== Human blood plasma proteome after magnetic-bead enrichment of low-abundance proteins in a liver-biopsy cohort [1-313 of 2191] ==

Blood plasma was collected from adults whose fatty liver disease had been assessed by liver biopsy, covering a range of fibrosis stages. Before digestion, each sample was treated with magnetic beads meant to deplete the most abundant plasma proteins and enrich the rarer ones. The peptides were then measured by data-independent acquisition on an Orbitrap Astral mass spectrometer.

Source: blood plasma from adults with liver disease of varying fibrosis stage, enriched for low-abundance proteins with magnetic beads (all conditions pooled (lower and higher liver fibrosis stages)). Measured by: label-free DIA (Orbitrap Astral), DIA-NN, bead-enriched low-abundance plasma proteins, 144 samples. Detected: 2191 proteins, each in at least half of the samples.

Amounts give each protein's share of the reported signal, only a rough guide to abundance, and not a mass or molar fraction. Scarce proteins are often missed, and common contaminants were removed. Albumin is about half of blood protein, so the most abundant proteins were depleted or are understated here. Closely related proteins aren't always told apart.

1. ALB	11%
2. APOA1	7.9%
3. APOC3	4.4%
4. APOE	4.1%
5. IGHG3	3.6%
6. VTN	2.5%
7. APOA2	2.2%
8. FGA	2.1%
9. APOC1	2%
10. IGHM	1.8%
11. IGHG2	1.8%
12. FGG	1.7%
13. HPX	1.6%
14. HP	1.6%
15. KNG1	1.5%
16. SERPINA1	1.5%
17. APOC2	1.4%
18. IGHG1	1.4%
19. APOA4	1.4%
20. FGB	1.3%
21. TF	1.3%
22. APOB	1.1%
23. A2M	0.97%
24. C3	0.93%
25. F11	0.9%
26. HBB	0.84%
27. C4B	0.75%
28. IGKC	0.75%
29. IGLL5	0.74%
30. ITIH4	0.71%
31. SAA1	0.71%
32. HBA1	0.65%
33. PPBP	0.64%
34. IGHA1	0.61%
35. PF4	0.59%
36. HRG	0.59%
37. SPP2	0.56%
38. APOC4	0.56%
39. F2	0.52%
40. CLU	0.51%
41. AHSG	0.49%
42. SAA4	0.45%
43. HABP2	0.45%
44. CFH	0.45%
45. PROS1	0.44%
46. SERPING1	0.44%
47. C9	0.42%
48. C1QB	0.39%
49. C1QC	0.39%
50. F10	0.39%
51. PLG	0.38%
52. GC	0.38%
53. C1QA	0.36%
54. KLKB1	0.36%
55. F9	0.36%
56. ITIH2	0.36%
57. IGHV3-74	0.35%
58. CFHR1	0.34%
59. C4BPA	0.31%
60. SERPINA3	0.31%
61. IGLC7	0.3%
62. PRG4	0.29%
63. SERPINC1	0.29%
64. IGHG4	0.28%
65. IGFBP3	0.27%
66. PON1	0.25%
67. IGHV3-15	0.25%
68. CD5L	0.25%
69. ORM2	0.24%
70. IGHV3-7	0.23%
71. AGT	0.23%
72. IGKV3-7	0.23%
73. A1BG	0.22%
74. APOH	0.21%
75. ORM1	0.21%
76. JCHAIN	0.2%
77. FN1	0.2%
78. AFM	0.19%
79. CP	0.19%
80. PROC	0.19%
81. SERPINF2	0.19%
82. SAA2	0.18%
83. ITIH1	0.18%
84. TTR	0.18%
85. IGKV3-20	0.17%
86. CFB	0.17%
87. IGKV4-1	0.16%
88. IGKV3D-11/IGKV3-11	0.16%
89. F12	0.16%
90. IGLV7-43	0.16%
91. IGHV4-34	0.16%
92. CRP	0.15%
93. C1R	0.15%
94. APOM	0.15%
95. ANG	0.14%
96. IGFBP5	0.14%
97. SERPIND1	0.14%
98. S100A8	0.13%
99. LYZ	0.13%
100. F5	0.13%
101. PON3	0.13%
102. MSN	0.13%
103. GAPDH	0.13%
104. C5	0.12%
105. MASP2	0.12%
106. GALE	0.12%, detected in 143 of 144
107. MGP	0.11%
108. APOL1	0.11%
109. MMRN1	0.11%
110. C1S	0.11%
111. C4A	0.1%
112. THBS1	0.1%
113. IGKV2-29	0.1%
114. IGLV1-51	0.1%
115. THBS4	0.096%
116. CDH1	0.096%
117. IGKV2-30	0.095%
118. LECT2	0.095%
119. CCT7	0.091%
120. CPN1	0.091%
121. IGHV3-49	0.09%
122. GSN	0.089%
123. AMBP	0.084%
124. PROZ	0.084%
125. IGKV2-28/IGKV2D-28	0.081%
126. SERPINA4	0.081%
127. CST3	0.079%
128. IGKV1-5	0.079%
129. F7	0.079%
130. LTF	0.078%
131. CFI	0.075%
132. IGLC3	0.073%
133. S100A9	0.073%
134. IGHV6-1	0.071%
135. C8B	0.07%
136. PCOLCE	0.07%
137. CDC5L	0.07%
138. ST13	0.068%
139. C8A	0.066%
140. CLEC3B	0.065%
141. PGLYRP2	0.064%
142. CPB2	0.063%
143. LRG1	0.063%
144. CFL1	0.063%
145. SPP1	0.063%
146. FLNA	0.063%
147. IGLV2-8	0.062%
148. RARRES2	0.062%
149. LBP	0.062%
150. LUM	0.061%
151. HPR	0.059%
152. CAMP	0.059%
153. SERPINF1	0.058%
154. TBXAS1	0.057%
155. C8G	0.057%
156. IGLV8-61	0.057%, detected in 143 of 144
157. PLEK	0.056%
158. SELENOP	0.055%
159. FCN3	0.055%
160. IGKV3D-20	0.055%
161. COLEC11	0.055%
162. IGLV1-47	0.054%
163. COLEC10	0.053%
164. HSP90AA1	0.053%
165. ACTB/ACTG1	0.051%
166. MNDA	0.049%
167. SERPINA6	0.049%
168. APOA5	0.048%
169. H2BC12/H2BC12L/H2BC5/…	0.048%
170. B2M	0.048%
171. CNDP1	0.048%
172. APMAP	0.047%
173. ENO1	0.047%
174. CORO1A	0.046%
175. PRDX2	0.046%
176. IGKV1-39/IGKV1D-39	0.045%
177. HBD	0.045%
178. FETUB	0.044%
179. APOD	0.044%
180. IGLV3-10	0.044%
181. P0DOX2 – Immunoglobulin alpha-2 heavy chain	0.039%
182. C6	0.038%
183. SERPINA7	0.038%
184. IGLV3-9	0.037%
185. MGAT1	0.037%
186. IGFALS	0.037%
187. SEMG1	0.037%, detected in 128 of 144
188. CA1	0.036%
189. UBB/UBC/RPS27A/…	0.036%
190. CFD	0.036%
191. RAP1B	0.035%
192. IGHV3-64D	0.035%
193. C7	0.035%
194. PPIB	0.034%
195. GPX3	0.034%
196. CFHR5	0.034%
197. HSP90AB1	0.033%
198. MPO	0.033%
199. C1RL	0.032%
200. PPM1B	0.032%
201. C2	0.032%
202. IGHV3-72	0.031%
203. ITIH3	0.031%
204. TLN1	0.031%
205. AZGP1	0.031%
206. IGLV3-25	0.03%
207. IGHV4-28	0.03%
208. RBP4	0.03%
209. MYH9	0.03%
210. BLVRB	0.03%
211. CPN2	0.03%
212. TFPI	0.03%
213. H2AC11/H2AC7/H2AC20/…	0.029%
214. APOF	0.028%
215. BPIFB1	0.028%
216. HSPA5	0.027%
217. IGHV5-10-1	0.027%, detected in 143 of 144
218. SERPINA5	0.027%
219. XPNPEP3	0.027%
220. IGKV1-27	0.026%
221. HGFAC	0.026%
222. C4BPB	0.025%
223. IGHV5-51	0.025%
224. CHAD	0.025%
225. IGKV3D-15	0.025%
226. HSP90B1	0.025%
227. IGHD	0.025%, detected in 143 of 144
228. ECM1	0.024%
229. FCN2	0.024%
230. APCS	0.022%
231. GOLGA3	0.022%
232. FBLN1	0.022%
233. IGLV4-69	0.022%
234. IGKV2D-24/IGKV2-24	0.022%
235. SRGN	0.021%
236. S100A4	0.021%
237. AP2M1	0.021%, detected in 143 of 144
238. TGFBI	0.021%
239. P0DOX7 – Immunoglobulin kappa light chain	0.021%
240. PTGES3	0.021%, detected in 143 of 144
241. GPLD1	0.02%
242. EPB41	0.02%
243. IGHV2-70D	0.02%
244. ASPN	0.02%
245. IGHV4-4	0.02%, detected in 141 of 144
246. IGLV9-49	0.02%
247. RAC1	0.019%
248. IGHV3-30/IGHV3-30-5	0.019%
249. PPIA	0.019%
250. IGLV1-40	0.019%
251. C3orf85	0.019%
252. HMGB2	0.019%
253. IGFBP4	0.018%
254. LPA	0.018%
255. CRIP1	0.018%
256. IGKV1-17	0.018%
257. PLTP	0.018%
258. ACTA2	0.018%
259. SERPINA10	0.017%
260. OLFML3	0.017%
261. PLCH1	0.017%, detected in 143 of 144
262. FGL1	0.017%
263. ILF2	0.017%
264. STIP1	0.017%
265. MASP1	0.016%
266. IGLV2-18	0.016%
267. PRDX6	0.016%
268. ITGA2B	0.016%
269. PIP4K2A	0.016%
270. KRTDAP	0.016%
271. CXCL12	0.016%
272. EEA1	0.016%, detected in 130 of 144
273. IGHA2	0.015%
274. TNXB	0.015%
275. IGLV3-21	0.015%, detected in 142 of 144
276. DDX17	0.015%
277. PFN1	0.015%
278. RNASE4	0.015%
279. H1-4	0.015%
280. COPS2	0.015%, detected in 134 of 144
281. IGFBP7	0.015%
282. FERMT3	0.015%
283. ADH4	0.015%
284. FCGRT	0.014%, detected in 143 of 144
285. CAP1	0.014%
286. INHBC	0.014%
287. CETP	0.014%
288. LCAT	0.014%
289. PA2G4	0.014%
290. MYL6	0.014%
291. ENPP2	0.013%
292. EFTUD2	0.013%, detected in 131 of 144
293. BTD	0.013%
294. ARF3/ARF1	0.013%
295. MICAL1	0.013%
296. P0DOX3 – Immunoglobulin delta heavy chain	0.013%
297. LGALS3BP	0.013%
298. IGHV4-30-2	0.012%
299. MBL2	0.012%
300. PCYOX1	0.012%
301. COL18A1	0.012%
302. TYMP	0.012%
303. ATRN	0.012%
304. UBE2O	0.012%
305. P0DOX4 – Immunoglobulin epsilon heavy chain	0.012%
306. MST1	0.012%
307. EEF1A1	0.012%
308. SLC4A1	0.012%
309. TPM4	0.012%
310. MYH14	0.012%, detected in 138 of 144
311. RANBP1	0.012%, detected in 143 of 144
312. H1-5	0.012%
313. HMGB1	0.012%

Classic high-abundance plasma proteins such as albumin, apolipoproteins A-I, C-III and E, immunoglobulins and the three fibrinogen chains still lead the list, so the depletion step reduces these proteins but does not remove them. Hemoglobin chains and the platelet proteins PPBP and PF4 rank fairly high, showing some contribution from red cells and platelets during blood handling. Values are each protein's share of the total measured protein intensity, not absolute concentrations.